Title: Mtbp (MDM2 binding protein) in Rattus norvegicus [D4AB60]

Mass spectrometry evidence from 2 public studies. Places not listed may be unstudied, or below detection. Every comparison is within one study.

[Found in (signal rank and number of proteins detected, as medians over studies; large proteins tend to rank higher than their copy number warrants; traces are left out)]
* INS-1E cells — rank 3900 of 10000 (1 study)

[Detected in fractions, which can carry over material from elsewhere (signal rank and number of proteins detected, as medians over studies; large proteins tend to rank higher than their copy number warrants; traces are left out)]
* INS-1E cells, nucleus — rank 2100 of 9300 (1 study)
* INS-1E cells, membranes — rank 2400 of 9300 (1 study)

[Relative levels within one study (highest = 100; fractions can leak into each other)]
* fractions of INS-1E cells: nucleus 100, membranes 74, whole 41, cytoplasm 34

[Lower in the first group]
* rat INS-1E insulinoma cells | thapsigargin 200 nM (24 h) vs untreated | 1.3-fold (n=2)

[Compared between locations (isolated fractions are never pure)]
* Rattus norvegicus INS-1E cells | cytoplasm vs total lysate | 1.5-fold lower (n=3)
* Rattus norvegicus INS-1E cells | membrane fraction vs total lysate | 1.5-fold higher (n=3)
* Rattus norvegicus INS-1E cells | nucleus vs total lysate | 2.4-fold higher (n=3)